Ammonium transporter 1 member 3 (AMT1-3) in Arabidopsis thaliana [Q9SQH9]

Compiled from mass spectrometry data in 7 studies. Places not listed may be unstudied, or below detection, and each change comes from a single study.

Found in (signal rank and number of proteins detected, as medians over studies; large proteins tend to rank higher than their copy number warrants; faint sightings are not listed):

• root — #1300 of 4800 (5 studies, 660 to 2700)

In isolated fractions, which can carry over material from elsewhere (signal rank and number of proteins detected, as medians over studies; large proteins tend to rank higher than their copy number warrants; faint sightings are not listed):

• root, plasma membrane — #320 of 4800 (1 study)

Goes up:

• Arabidopsis thaliana Col-0 plants | nitrogen starvation vs control with nitrogen | quantified only in nitrogen starvation (n=4)

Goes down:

• roots of 11-day-old Arabidopsis thaliana seedlings | 10 mM KNO3 vs 1 mM KNO3, in Col-0 wild type | 2-fold (n=4)
• roots of 11-day-old Arabidopsis thaliana seedlings | 10 mM KNO3 vs 1 mM KNO3, in anac mutant | 2.8-fold (n=3)
• roots of 14-day-old Arabidopsis thaliana seedlings grown on MS Gelzan plates | proUBQ10::sfGFP-MfnG (OMY-producing) vs wild type | 1.9-fold (n=3)